CA4 (Carbonic anhydrase 4) in Sus scrofa

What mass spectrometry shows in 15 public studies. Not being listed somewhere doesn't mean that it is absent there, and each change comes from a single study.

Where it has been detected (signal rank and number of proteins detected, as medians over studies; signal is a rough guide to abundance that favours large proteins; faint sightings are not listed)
  lung | #100 of 4600 (1 study)
  kidney | #320 of 3300 (1 study)
  lung | #480 of 4200 (2 studies, 360 to 610)
  lung lower lobe | #430 of 3200 (1 study)
  proximal colon | #560 of 3500 (1 study)
  lung upper lobe | #570 of 2900 (1 study)
  heart | #680 of 2400 (1 study)
  heart left ventricle | #850 of 3500 (1 study)
  distal colon | #940 of 3200 (1 study)
  glomerulus | #650 of 1400 (1 study)
  cerebral cortex | #1200 of 4600 (1 study)
  heart | #690 of 1400 (1 study)
  right ventricle | #1300 of 5000 (1 study)
  right atrium | #1400 of 5200 (1 study)
  left atrium | #1600 of 5200 (1 study)
  left ventricle | #1600 of 5000 (1 study)
  pancreas | #2300 of 6900 (1 study)
  fermented sausage (Sus scrofa with Lactococcus lactis) | #1300 of 1900 (1 study)
  jejunum | #2100 of 3500 (1 study)
  cecum | #2200 of 3500 (1 study)
  duodenum | #2200 of 3500 (1 study)
  longissimus dorsi muscle | #2700 of 5100 (1 study)
  caudate nucleus | #2700 of 5100 (1 study)